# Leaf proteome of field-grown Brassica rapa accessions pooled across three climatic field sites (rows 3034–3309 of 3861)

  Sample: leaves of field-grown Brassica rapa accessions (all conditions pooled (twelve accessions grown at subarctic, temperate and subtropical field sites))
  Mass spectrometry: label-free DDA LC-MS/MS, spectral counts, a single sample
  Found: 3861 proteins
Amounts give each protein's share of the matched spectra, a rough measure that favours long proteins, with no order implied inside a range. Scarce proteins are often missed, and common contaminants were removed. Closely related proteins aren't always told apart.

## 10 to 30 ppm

| id | name |
| --- | --- |
| NP_001288873.1 | probable pectin methyltransferase QUA2 |
| XP_009101283.1 | protein NRT1/ PTR FAMILY 8.3 |
| XP_009101440.1 | RGG repeats nuclear RNA binding protein C isoform X1 |
| XP_009101483.1 | mitochondrial carnitine/acylcarnitine carrier-like protein |
| XP_009101704.1 | probable ribose-5-phosphate isomerase 4, chloroplastic isoform X1 |
| XP_009101722.1 | eukaryotic translation initiation factor 3 subunit D |
| XP_009102712.1 | hydroxymethylglutaryl-CoA synthase |
| XP_009103160.2 | beta carbonic anhydrase 3 |
| XP_009103222.1 | sucrose transport protein SUC2 |
| XP_009103889.1 | probable proteasome inhibitor |
| XP_009103992.1 | copper transport protein CCH |
| XP_009104046.1 | H/ACA ribonucleoprotein complex subunit 4 |
| XP_009104811.1 | sucrose synthase 6 |
| XP_009105036.1 | alpha-xylosidase 1 |
| XP_009105156.1 | beta-hexosaminidase 3 |
| XP_009105680.1 | DExH-box ATP-dependent RNA helicase DExH15 chloroplastic |
| XP_009105755.1 | MLP-like protein 31 |
| XP_009105839.1 | uncharacterized aarF domain-containing protein kinase At1g71810, chloroplastic |
| XP_009105909.1 | aquaporin PIP2-7 |
| XP_009106344.1 | probable glucan endo-1,3-beta-glucosidase A6 |
| XP_009106630.1 | endo-1,3 |
| XP_009106694.1 | aspartyl protease family protein At5g10770 |
| XP_009106729.2 | ATPase 9, plasma membrane-type |
| XP_009107131.1 | probable ribose-5-phosphate isomerase 2 |
| XP_009107807.1 | 5'-nucleotidase SurE |
| XP_009107933.1 | uncharacterized protein LOC103833603 |
| XP_009108012.1 | fimbrin-5 |
| XP_009108103.2 | protein LUTEIN DEFICIENT 5, chloroplastic |
| XP_009108330.1 | RGG repeats nuclear RNA binding protein B |
| XP_009108679.1 | acetylserotonin O-methyltransferase isoform X1 |
| XP_009108956.1 | uncharacterized protein LOC103834641 |
| XP_009108993.1 | xyloglucan endotransglucosylase/hydrolase protein 24 |
| XP_009109002.1 | villin-4 |
| XP_009109054.1 | 30S ribosomal protein S1 |
| XP_009109541.1 | E3 ubiquitin-protein ligase UPL3 |
| XP_009109657.1 | GDSL esterase/lipase At1g29660 |
| XP_009109679.1 | uncharacterized protein At2g34160 |
| XP_009109899.1 | uncharacterized protein At1g26090, chloroplastic |
| XP_009110166.1 | lysM domain-containing GPI-anchored protein 1 |
| XP_009110394.1 | SH3 domain-containing protein 2 |
| XP_009111165.1 | probable transmembrane GTPase FZO-like, chloroplastic |
| XP_009111298.1 | probable pectinesterase/pectinesterase inhibitor 41 |
| XP_009111472.1 | bifunctional protein FolD 4, chloroplastic |
| XP_009111585.1 | 50S ribosomal protein L12-3, chloroplastic |
| XP_009111747.2 | 40S ribosomal protein S21-2 |
| XP_009111811.1 | uncharacterized protein LOC103837229 |
| XP_009111972.1 | histone deacetylase 5 isoform X1 |
| XP_009112133.1 | beta-ureidopropionase |
| XP_009112267.2 | uncharacterized protein LOC103837662 isoform X2 |
| XP_009112305.2 | GTPase ERA-like, chloroplastic isoform X1 |
| XP_009112386.1 | purple acid phosphatase 10 |
| XP_009112428.2 | uncharacterized protein LOC103837805 isoform X1 |
| XP_009112624.1 | 60S ribosomal protein L31-1 |
| XP_009112928.1 | UDP-N-acetylmuramoyl-L-alanyl-D-glutamate--2,6-diaminopimelate ligase MurE homolog, chloroplastic |
| XP_009112960.2 | ribulose-phosphate 3-epimerase, cytoplasmic isoform isoform X1 |
| XP_009113434.1 | ubiquitin-like domain-containing protein CIP73 isoform X1 |
| XP_009113882.2 | 2-oxoglutarate dehydrogenase, mitochondrial |
| XP_009114224.1 | protein VAC14 homolog |
| XP_009114241.1 | 30S ribosomal protein S17, chloroplastic |
| XP_009114540.1 | N6-mAMP deaminase |
| XP_009114838.1 | NADPH:quinone oxidoreductase |
| XP_009114969.2 | AP-4 complex subunit epsilon |
| XP_009115003.1 | protein argonaute 2 |
| XP_009115500.1 | aldehyde dehydrogenase family 2 member B7, mitochondrial |
| XP_009115616.1 | probable alkaline/neutral invertase D |
| XP_009116301.1 | protein HOTHEAD-like |
| XP_009116408.1 | protein STRICTOSIDINE SYNTHASE-LIKE 10 |
| XP_009116537.2 | ketol-acid reductoisomerase, chloroplastic |
| XP_009116654.1 | NADP-dependent alkenal double bond reductase P2 isoform X2 |
| XP_009116675.1 | aminoacyl tRNA synthase complex-interacting multifunctional protein 1 |
| XP_009116708.1 | cytochrome P450 72A15 isoform X1 |
| XP_009116880.1 | pectin acetylesterase 6 |
| XP_009117371.1 | phenylalanine--tRNA ligase alpha subunit, cytoplasmic |
| XP_009117833.2 | peptide deformylase 1A, chloroplastic/mitochondrial |
| XP_009118551.2 | TOM1-like protein 2 |
| XP_009118841.1 |  |
| XP_009118994.1 | 6-phosphofructo-2-kinase/fructose-2,6-bisphosphatase isoform X1 |
| XP_009119033.1 | histone H1.1 |
| XP_009119149.1 | synaptotagmin-5 |
| XP_009119175.1 | peroxidase 1 |
| XP_009119264.1 | probable voltage-gated potassium channel subunit beta |
| XP_009119265.2 | probable pectate lyase 1 |
| XP_009119267.1 | octanoyltransferase LIP2, mitochondrial |
| XP_009119621.1 | uncharacterized protein LOC103844573 |
| XP_009119957.1 | pathogenesis-related protein 1 |
| XP_009120044.2 | 65-kDa microtubule-associated protein 1 |
| XP_009120176.1 | ATP-dependent 6-phosphofructokinase 7 |
| XP_009120262.1 | (DL)-glycerol-3-phosphatase 2 |
| XP_009120644.2 | AP-2 complex subunit alpha-1 isoform X1 |
| XP_009120788.1 | copper transporter 5 |
| XP_009120841.1 | probable plastid-lipid-associated protein 8, chloroplastic |
| XP_009121033.1 | anthranilate phosphoribosyltransferase, chloroplastic |
| XP_009121408.1 | glutathione S-transferase F12 |
| XP_009121670.2 | probable protein phosphatase 2C 62 isoform X2 |
| XP_009122099.1 | protein HEAT INTOLERANT 4 |
| XP_009122227.1 | MTOR-associated protein MEAK7 |
| XP_009122306.2 | polygalacturonase inhibitor 1 |
| XP_009122416.1 | uncharacterized protein LOC103847123 |
| XP_009122660.1 | uncharacterized protein At5g03900, chloroplastic |
| XP_009122765.1 | 60S ribosomal protein L35-4 |
| XP_009124092.1 | expansin-like A2 |
| XP_009124214.1 | ribulose-1,5 bisphosphate carboxylase/oxygenase large subunit N-methyltransferase, chloroplastic |
| XP_009124983.1 | putative ankyrin repeat protein RF_0381 |
| XP_009125234.1 | vacuolar-sorting receptor 1 |
| XP_009125248.2 | DEAD-box ATP-dependent RNA helicase 38 |
| XP_009125462.1 | glutathione S-transferase L1 |
| XP_009125815.1 | ultraviolet-B receptor UVR8 isoform X1 |
| XP_009125841.1 | conserved oligomeric Golgi complex subunit 8 |
| XP_009125893.2 | GEM-like protein 5 |
| XP_009126015.1 | uncharacterized protein LOC103850955 |
| XP_009126019.1 | alpha-mannosidase 2 |
| XP_009126201.1 | uncharacterized protein LOC103851122 |
| XP_009126356.1 | rhodanese-like/PpiC domain-containing protein 12, chloroplastic |
| XP_009126419.1 | mitochondrial pyruvate carrier 1 |
| XP_009126554.1 | arogenate dehydratase 5, chloroplastic |
| XP_009126557.1 | histone deacetylase HDT2 |
| XP_009126771.1 | uric acid degradation bifunctional protein TTL isoform X2 |
| XP_009128121.1 | endoglucanase 10 |
| XP_009128280.2 | uncharacterized methyltransferase At1g78140, chloroplastic |
| XP_009128951.1 | ATP-dependent 6-phosphofructokinase 1 |
| XP_009129046.1 | uncharacterized protein LOC103853904 |
| XP_009129844.2 | bifunctional L-3-cyanoalanine synthase/cysteine synthase D2 |
| XP_009130883.1 | peptide-N4-(N-acetyl-beta-glucosaminyl)asparagine amidase A |
| XP_009130971.1 | polygalacturonase inhibitor 1 |
| XP_009131022.1 | uncharacterized acetyltransferase At3g50280 |
| XP_009131489.2 | UDP-arabinopyranose mutase 2 |
| XP_009131960.1 | histone H2B.3 |
| XP_009131963.1 | probable histone H2A.7 |
| XP_009132182.1 | serine acetyltransferase 5 |
| XP_009132191.1 | ATP-dependent 6-phosphofructokinase 7 |
| XP_009132928.1 | heterogeneous nuclear ribonucleoprotein 1 |
| XP_009133100.1 | probable xyloglucan endotransglucosylase/hydrolase protein 32 |
| XP_009133227.1 | OVARIAN TUMOR DOMAIN-containing deubiquitinating enzyme 3 |
| XP_009133293.1 | annexin D3 |
| XP_009133450.2 | N-terminal kinase-like protein |
| XP_009134008.2 | protein DETOXIFICATION 46, chloroplastic |
| XP_009134026.2 | endoglucanase 25 |
| XP_009134778.1 | renalase |
| XP_009134901.1 | pyruvate dehydrogenase (acetyl-transferring) kinase, mitochondrial |
| XP_009134961.2 | probable glucan endo-1,3-beta-glucosidase A6 |
| XP_009135224.2 | bifunctional protein FolD 2 |
| XP_009135246.1 | ALA-interacting subunit 1 |
| XP_009135528.1 | receptor-like cytoplasmic kinase 1 |
| XP_009135737.1 | ATP synthase subunit epsilon, mitochondrial |
| XP_009135839.1 | plastidial pyruvate kinase 1, chloroplastic |
| XP_009136261.1 | gibberellin-regulated protein 7 |
| XP_009136272.1 | polyadenylate-binding protein 2 isoform X1 |
| XP_009136396.2 | protein CHAPERONE-LIKE PROTEIN OF POR1, chloroplastic |
| XP_009137250.1 | probable carboxylesterase SOBER1-like isoform X1 |
| XP_009137252.1 | mitochondrial pyruvate carrier 4 |
| XP_009137442.2 | uncharacterized protein At5g49945 |
| XP_009137537.1 | transmembrane ascorbate ferrireductase 1 |
| XP_009137618.1 | grpE protein homolog 2, mitochondrial isoform X1 |
| XP_009137633.1 | tryptophan synthase beta chain 2, chloroplastic |
| XP_009137852.1 | uncharacterized protein LOC103861894 |
| XP_009137910.1 | FGGY carbohydrate kinase domain-containing protein |
| XP_009137992.2 | protein arginine N-methyltransferase 1.5 |
| XP_009138476.1 | PI-PLC X domain-containing protein At5g67130 isoform X1 |
| XP_009138650.1 | serine/threonine-protein kinase STY13 |
| XP_009138660.2 | SUMO-activating enzyme subunit 1A |
| XP_009138683.1 | 60S ribosomal protein L7a-2 |
| XP_009138753.1 | aspartyl protease family protein 2 |
| XP_009138799.1 | synaptotagmin-4 |
| XP_009139032.1 | insulin-degrading enzyme-like 2 |
| XP_009139563.1 | COP9 signalosome complex subunit 8 |
| XP_009139618.2 | uncharacterized protein LOC103863624 isoform X1 |
| XP_009140869.1 | ubiquinol-cytochrome-c reductase complex assembly factor 1 |
| XP_009141114.1 | uncharacterized protein LOC103865086 |
| XP_009141470.1 | dihydroorotate dehydrogenase (quinone), mitochondrial |
| XP_009141685.1 | phosphoribosylaminoimidazole carboxylase, chloroplastic isoform X1 |
| XP_009141737.1 | peroxidase C3 |
| XP_009141840.1 | E3 ubiquitin-protein ligase HOS1 |
| XP_009142217.1 | uncharacterized protein LOC103866095 |
| XP_009143040.1 | beta-glucosidase 26, peroxisomal |
| XP_009143065.1 | uncharacterized protein LOC103866833 |
| XP_009143093.1 | nuclear pore complex protein NUP62 |
| XP_009143095.1 | elongation factor G-2, mitochondrial |
| XP_009143155.1 | histone deacetylase complex subunit SAP18 isoform X1 |
| XP_009143174.1 | phosphomannomutase |
| XP_009143227.1 | eukaryotic translation initiation factor 2 subunit alpha homolog |
| XP_009143450.1 | NADPH-dependent aldo-keto reductase, chloroplastic |
| XP_009143668.2 | 4-sulfomuconolactone hydrolase |
| XP_009143800.1 | uncharacterized protein At2g34160 isoform X2 |
| XP_009143860.1 | multiple organellar RNA editing factor 2, chloroplastic |
| XP_009145008.1 | protein argonaute 1 |
| XP_009145106.2 | probable carboxylesterase 5 |
| XP_009145516.1 | uncharacterized protein LOC103869206 isoform X1 |
| XP_009145696.1 | mitochondrial import receptor subunit TOM40-1 |
| XP_009145744.1 | ylmG homolog protein 1-2, chloroplastic |
| XP_009145948.1 | phosphoethanolamine N-methyltransferase 1 |
| XP_009146334.1 | cytochrome P450 72A15 |
| XP_009146412.2 | peroxisomal (S)-2-hydroxy-acid oxidase GLO3 isoform X1 |
| XP_009146484.2 | lysine--tRNA ligase, chloroplastic/mitochondrial |
| XP_009146655.1 | pyridine nucleotide-disulfide oxidoreductase domain-containing protein 2 |
| XP_009146819.1 | nudix hydrolase 26, chloroplastic |
| XP_009146907.1 | DExH-box ATP-dependent RNA helicase DExH10 |
| XP_009146934.1 | uncharacterized protein LOC103870549 |
| XP_009147070.1 | 2Fe-2S ferredoxin |
| XP_009147364.2 | auxin transport protein BIG |
| XP_009147434.1 | BAHD acyltransferase At5g47980 |
| XP_009147512.1 | probable acyl-activating enzyme 18, peroxisomal |
| XP_009147526.1 | beta-fructofuranosidase, insoluble isoenzyme CWINV3 |
| XP_009147730.1 | probable LRR receptor-like serine/threonine-protein kinase At1g51820 |
| XP_009147759.1 | mannosyl-oligosaccharide 1,2-alpha-mannosidase MNS1 |
| XP_009147771.2 | photosystem II 5 kDa protein, chloroplastic |
| XP_009147956.1 | phosphomethylethanolamine N-methyltransferase |
| XP_009148290.2 | phosphoribosylamine--glycine ligase, chloroplastic |
| XP_009148383.1 | protein PLASTID REDOX INSENSITIVE 2, chloroplastic |
| XP_009149051.1 | uncharacterized protein LOC103872408 |
| XP_009149114.1 | uncharacterized protein LOC103872464 |
| XP_009149144.1 | solanesyl diphosphate synthase 2, chloroplastic |
| XP_009149419.1 | arabinosyltransferase RRA3 |
| XP_009149504.2 | CO(2)-response secreted protease isoform X1 |
| XP_009149658.1 | 2-oxoisovalerate dehydrogenase subunit alpha 1, mitochondrial |
| XP_009149712.1 | branched-chain-amino-acid aminotransferase 3, chloroplastic |
| XP_009149895.1 | uncharacterized protein LOC103873226 |
| XP_009149951.1 | deoxyuridine 5'-triphosphate nucleotidohydrolase |
| XP_009150048.2 | actin-depolymerizing factor 2 |
| XP_009150256.1 | phototropin-1 |
| XP_009150310.1 | peptidyl-prolyl cis-trans isomerase CYP71 |
| XP_009150318.1 | serine carboxypeptidase-like 48 |
| XP_009150865.1 | probable prefoldin subunit 5 |
| XP_009151407.1 | uncharacterized protein LOC103874721 |
| XP_009151742.1 | probable 2,3-bisphosphoglycerate-independent phosphoglycerate mutase |
| XP_009152018.1 | acyltransferase-like protein At3g26840, chloroplastic isoform X1 |
| XP_018508078.1 | signal recognition particle subunit SRP68 |
| XP_018508690.1 | exocyst complex component SEC6 |
| XP_018508811.1 | mitochondrial proton/calcium exchanger protein |
| XP_018509457.1 | methyl-CpG-binding domain-containing protein 10 isoform X1 |
| XP_018509561.1 | probable polygalacturonase |
| XP_018509642.1 | uncharacterized protein LOC103870016 isoform X1 |
| XP_018512316.2 | importin-5 |
| XP_018513411.1 | 3-hexulose-6-phosphate isomerase |
| XP_018513628.2 | 40S ribosomal protein S4-1 |
| XP_018515437.1 | probable splicing factor 3A subunit 1 |
| XP_018515494.2 | nuclear pore complex protein NUP155 |
| XP_033128125.1 | actin-related protein 4 isoform X1 |
| XP_033128343.1 | eukaryotic translation initiation factor 3 subunit I |
| XP_033128854.1 | AP-1 complex subunit mu-2-like |
| XP_033129290.1 | uncharacterized protein LOC117126052 |
| XP_033130567.1 | protein phosphatase 2C and cyclic nucleotide-binding/kinase domain-containing protein |
| XP_033131003.1 | 36.4 kDa proline-rich protein isoform X1 |
| XP_033131671.1 | lipoxygenase 2, chloroplastic |
| XP_033134270.1 | probable mediator of RNA polymerase II transcription subunit 37e |
| XP_033134559.1 | ATP-dependent 6-phosphofructokinase 5, chloroplastic |
| XP_033135172.1 | protein CROWDED NUCLEI 4 |
| XP_033135297.1 | vacuolar protein sorting-associated protein 51 homolog |
| XP_033135883.1 | DNA-directed RNA polymerase II subunit 1 isoform X1 |
| XP_033136722.1 | structural maintenance of chromosomes protein 1 |
| XP_033136984.1 | phosphoinositide phosphatase SAC7 isoform X1 |
| XP_033138442.1 | heparanase-like protein 1 |
| XP_033139924.1 | senescence-specific cysteine protease SAG12 |
| XP_033140608.1 | glutathione gamma-glutamylcysteinyltransferase 1 isoform X1 |
| XP_033140936.1 | uncharacterized protein LOC103854979 |
| XP_033141418.1 | protein TPLATE |
| XP_033142684.1 | tricyclene synthase, chloroplastic |
| XP_033143031.1 | importin-5 isoform X1 |
| XP_033143147.1 | aspartokinase 2, chloroplastic isoform X1 |
| XP_033144049.1 | protein disulfide-isomerase 5-4 isoform X1 |
| XP_033145244.1 | COP1-interactive protein 1 |
| XP_033146408.1 | FT-interacting protein 3 |
| XP_033147226.1 | protein transport protein Sec24-like At3g07100 |

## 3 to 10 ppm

| id | protein name |
| --- | --- |
| XP_009101841.1 | glucan endo-1,3-beta-glucosidase 7 |
| XP_009104187.2 | transmembrane 9 superfamily member 1 |
| XP_009104259.1 | palmitoyl-protein thioesterase 1 isoform X1 |
| XP_009105730.1 | coiled-coil domain-containing protein 124 isoform X1 |
| XP_009109582.1 | serine/threonine-protein phosphatase 6 regulatory subunit 3 isoform X1 |
| XP_009109591.2 | ABC transporter C family member 1 |
| XP_009113986.1 | electron transfer flavoprotein subunit beta, mitochondrial |
| XP_009114328.1 | abscisic acid receptor PYR1 |
| XP_009118906.1 | nifU-like protein 2, chloroplastic |
| XP_009123703.1 | outer envelope pore protein 24B, chloroplastic |
| XP_009129608.1 | ras-related protein RABA4b |
| XP_009131726.2 | NEDD8-activating enzyme E1 catalytic subunit |
| XP_009145848.1 | phospholipase A-2-activating protein |
| XP_018515530.2 | protein EDS1B |